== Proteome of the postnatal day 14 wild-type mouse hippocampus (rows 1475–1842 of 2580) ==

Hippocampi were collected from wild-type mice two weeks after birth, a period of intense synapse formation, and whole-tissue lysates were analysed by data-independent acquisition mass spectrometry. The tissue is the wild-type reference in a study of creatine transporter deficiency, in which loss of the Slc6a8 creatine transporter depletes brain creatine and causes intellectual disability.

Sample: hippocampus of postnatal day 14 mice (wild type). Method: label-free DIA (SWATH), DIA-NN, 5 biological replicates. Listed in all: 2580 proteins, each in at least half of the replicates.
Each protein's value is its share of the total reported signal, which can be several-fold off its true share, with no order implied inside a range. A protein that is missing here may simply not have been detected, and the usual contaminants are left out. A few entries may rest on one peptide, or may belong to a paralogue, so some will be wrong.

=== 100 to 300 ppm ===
Afg3l2; Agpat4; Ahcyl1; Ahcyl2; Ahnak; Bsn; Clip2; Clvs2; Cops7b; Coro7; Creld1; Csde1.
Csnk1d/Csnk1e; Cttnbp2; Decr1; Efhd2; Erp44; Faf2; Fam98b; Gatd1; Gcn1; Gk; Gmppb; Hsd17b12.
Iqsec2; Lingo1; Map2k6; Mapk10/Mapk9; Mecr; Nectin1; Nell2; Ostc; Ppm1a; Ppp1r14c; Psmd9; Rab4b.
Rap1gap; Rdh14; Rlbp1; Rraga; RtcA; Serpinb6; Serpine2; Snap29; Snrnp200; Srgap2; Srgap3; Sult4a1.
Tars1; Them4; Tmx1; Trappc4; Txn2; Uba2; Ube2d1; Ube2v1; Unc13a; Vcam1; Vcl; Wdr47.
Znf207.

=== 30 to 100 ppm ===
Ablim2; Acaca; Acsl3/Acsl4; Actr10; Acyp2; Adam11; Adam22; Adgrl1; Adrm1; Agfg1; Agpat3; Aifm1; Akap12; Akap5; Akr7a2; Akt3; Aldh3a2; Alyref.
Anp32e; Ap3m2; Api5; Aqp4; Araf; Arfgap1; Arl8b; Armc1; Armc6; Asl; Asns; Astn1; Atat1; Atg3; Babam2; Bag6; Bola1; Bphl.
Brsk2; Camkk2; Camlg; Capns1; Cask; Cdc42bpb; Cdh11; Cep170; Chmp3; Chp1; Clasp1; Clic4; Coa3; Comtd1; Cops8; Cpsf6; Cpt1c; Crtac1.
Cryzl1; Csnk1a1; Ctnnd1; Ctps1; Cul2; Czib; Dag1; Dgke; Dhrs1; Dhx15; Dlgap1; Dlgap4; Dnaja3; Dpp10; Eci2; Eftud2; Ehd1; Eif2b4.
Eif4g3; Eipr1; Elp1; Emc2; Eml4; Enah; Entpd2; Epn1; Epn2; Eps15l1; Erc1; Erc2; Ergic1; Exoc2; Exog; Fahd2a; Fbxl16; Fbxo22.
Fbxo41; Flna; Fsd1; Fundc2; Fyn; Gabbr1; Gabrb3; Ggt7; Gng3; Gorasp2; Gria3; Gsta4; Gyg1; Hdac6; Hibadh; Hmgb2; Hmgb3; Hnrnpul1.
Hsdl1; Htra2; Huwe1; Igsf21; Impact; Isca1; Isca2; Isyna1; Itgb1; Itm2b; Jagn1; Kalrn; Kbtbd11; Kiaa0513; Kiaa1549; Klc2; Lamtor1; Lars1.
Lcmt1; Lgals1; Lmnb2; Lnpk; Lpcat1; Lrrc4b; Lypla2; Magoh/Magohb; Manf; Mars1; Mat2b; Mblac2; Metap2; Mog; Mpc1; Mpp2; Mrpl19; Mrps17.
Mtarc2; Mtatp6; Mtmr2; Mtor; Mtres1; Mtx1; Mydgf; Myg1; Nae1; Nampt; Nans; Nav1; Nedd4; Nefh; Nenf; Nif3l1; Nmt2; Nolc1.
Nploc4; Nrbp2; Nsmf; Ntrk3; Nucb1; Nudt10/Nudt11; Nudt2; Opa3; Osbpl10; Osbpl8; Oxsr1; Pacs1; Pals2; Pclo; Pdcd6ip; Pdk3; Pepd; Pgap1.
Phactr1; Pi4ka; Pick1; Pigk; Pip4k2b; Pithd1; Pitpnm1; Plaa; Plbd2; Plcxd3; Plgrkt; Plpbp; Pls3; Plxna2/Plxna4; Pmpca; Ppfia2; Ppfia4; Ppm1g.
Ppp1r2; Prkra; Prnp; Prpsap1; Prrc2c; Pten; Ptges2; Ptp4a2/Ptp4a1; Ptpn11; Ptpra; Ptprd; Ptrh2; Ptrhd1; Pvalb; Rab31; Rab35; Rab4a; Rab8b.
Rangap1; Rapgef2; Rasal1; Rbm8a; Rdx; Rer1; Ric8a; Rida; RO60; Rock2; Rpl34; Rpl35a; Rundc3a; Rwdd1; Ryr2; S100a1; S100a13; S100a16.
Sarm1; Sbf1; Scai; Sec13; Sec24c; Sec61g; Selenot; Sestd1; Sf1; Sh3bgrl2; Shank1; Shisa6; Shmt2; Shtn1; Smarcc2; Smpd3; Sms; Snrpa1.
Snrpg; Snta1; Snx17; Sorcs3; Sort1; Sparcl1; Spcs2; Spryd4; Stam; Stk24; Strip1/Strip2; Stt3a; Stt3b; Sumo2/Sumo3; Synpo; Taok1; Tfrc; Thrap3.
Tigar; Timm22; Timm8a1; Tmed2; Tmed7; Tmem126a; Tmem132a; Tmem14c; Tmem178b; Tmem70; Tmx3; Tnik; Tnks1bp1; Tnpo3; Tomm40; Trappc5; Trim46; Trmt112.
Tsc22d1; Ttr; Txndc12; Txnrd2/Txnrd1; U2af1l4/U2af1; Uap1; Ubap2l; Ube3a; Ubqln1; Ubr4; Uggt1; Ugt8; Upf1; Vcan; Vps26a; Vps4a; Vps51; Vps52.
Zbtb18.